## CDP-diacylglycerol--serine O-phosphatidyltransferase (CHO1), Saccharomyces cerevisiae

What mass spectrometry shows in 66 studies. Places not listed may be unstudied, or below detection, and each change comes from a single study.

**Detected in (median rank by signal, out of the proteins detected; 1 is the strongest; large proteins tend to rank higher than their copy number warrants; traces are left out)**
cultured cells  #1200 of 3300 (49 studies, middle half 840 to 1600)
colonies  #1400 of 2500 (1 study)

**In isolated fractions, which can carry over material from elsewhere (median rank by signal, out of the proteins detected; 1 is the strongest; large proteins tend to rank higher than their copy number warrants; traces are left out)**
cultured cells, vacuolar membrane  #150 of 2600 (1 study)
cultured cells, 6,000 g pellet  #300 of 4000 (1 study)
cultured cells, 12,000 g pellet  #510 of 3600 (1 study)
cultured cells, 3,000 g pellet  #530 of 3900 (1 study)
cultured cells, 1,000 g pellet  #530 of 3900 (1 study)
cultured cells, mitochondria  #560 of 2900 (4 studies, 250 to 810)
cultured cells, nucleus  #640 of 3400 (1 study)
cultured cells, insoluble fraction  #940 of 3300 (1 study)
cultured cells, 24,000 g pellet  #1000 of 3400 (1 study)

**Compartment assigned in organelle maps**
endoplasmic reticulum  yeast cells

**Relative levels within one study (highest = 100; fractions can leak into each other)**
fractions of cultured cells: ER membranes, Rtn1 immunoisolation 100, carbonate-washed membranes 20, crude membranes 9, whole 5
fractions of cultured cells: 6,000 g pellet 100, 3,000 g pellet 68, 1,000 g pellet 59, 12,000 g pellet 44, down to 24,000 g pellet 15

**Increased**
Saccharomyces cerevisiae chemostat cultures at dilution rate 0.2 per hour | nitrogen limitation (C/N 30) vs carbon limitation | 1.9-fold (n=2)
Saccharomyces cerevisiae chemostat cultures at dilution rate 0.2 per hour | nitrogen limitation (C/N 50) vs carbon limitation | 1.9-fold (n=2)
Saccharomyces cerevisiae BY4741 cells | 2 h glycerol at 37°C vs glucose, wild type | 2.3-fold (n=4)
whole cells of Saccharomyces cerevisiae strain BY4741 | oleate vs glucose as carbon source | 1.7-fold (n=4)

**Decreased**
wild-type Saccharomyces cerevisiae cells grown in SCD medium | tunicamycin (4 h) vs untreated | 1.9-fold (n=4)
Saccharomyces cerevisiae BY4741 yeast cells | spe1 deletion vs wild type, both under 6 h nitrogen starvation | 1.9-fold (n=4)
Saccharomyces cerevisiae cells grown in SC-glucose medium to post-diauxic shift phase | N88S seipin vs wild-type seipin | 1.4-fold (n=3)
clarified lysate of Saccharomyces cerevisiae BY4742 cells from log-phase culture | desiccated and rehydrated soluble fraction vs total lysate | 6.6-fold (n=3)
mitochondria isolated from Saccharomyces cerevisiae YPH499 cells | 37 °C vs 23 °C in wild type | 2-fold (n=4)

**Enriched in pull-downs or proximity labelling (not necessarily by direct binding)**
anti-ALFA pull-downs from Saccharomyces cerevisiae cells | ALFA-tagged Lcb1 pull-down vs untagged control pull-down | 3.9-fold (n=3)
anti-FLAG pull-downs from lysed mitochondria of Saccharomyces cerevisiae | Phb2-FLAG pull-down vs untagged wild-type control, LDS elution | 4.6-fold (n=3)

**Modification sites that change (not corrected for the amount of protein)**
S34 phosphorylation (P08456): Saccharomyces cerevisiae cells grown in SD medium | 8 days of starvation vs exponential growth, both untreated | 12-fold lower (n=3)
S34 phosphorylation (P08456): Saccharomyces cerevisiae cells grown in SD medium | heat shock vs exponential growth, both untreated | 2.3-fold higher (n=3)
S34 phosphorylation (P08456): Saccharomyces cerevisiae wild-type cells grown in synthetic dextrose complete medium | nitrogen starvation vs exponential growth, wild type | 1.6-fold higher (n=6)
S34 phosphorylation (P08456): Saccharomyces cerevisiae BY4741 cells | starvation vs exponential growth | 2.6-fold lower (n=2)
S42 phosphorylation (P08456): Saccharomyces cerevisiae wild-type cells grown in synthetic dextrose complete medium | nitrogen starvation vs exponential growth, wild type | 1.5-fold lower (n=6)
S42 phosphorylation (P08456): Saccharomyces cerevisiae BY4741 cells | starvation vs exponential growth | 5.3-fold lower (n=2)
S46 phosphorylation (P08456): Saccharomyces cerevisiae BY4741 cells | starvation vs exponential growth | 2-fold lower (n=2)
S47 phosphorylation (P08456): Saccharomyces cerevisiae BY4741 cells | starvation vs exponential growth | 1.7-fold lower (n=2)
S50 phosphorylation (P08456): Saccharomyces cerevisiae BY4741 cells | starvation vs exponential growth | 16-fold lower (n=2)
T54 phosphorylation (P08456): Saccharomyces cerevisiae cells grown in synthetic dextrose complete medium | rapamycin for 1 h vs untreated, in npr1 deletion cells | 1.7-fold higher (n=3)
T54 phosphorylation (P08456): Saccharomyces cerevisiae wild-type cells grown in synthetic dextrose complete medium | nitrogen starvation vs exponential growth, wild type | 1.6-fold higher (n=6)
T54 phosphorylation (P08456): Saccharomyces cerevisiae BY4741 cells | starvation vs exponential growth | 3.7-fold higher (n=2)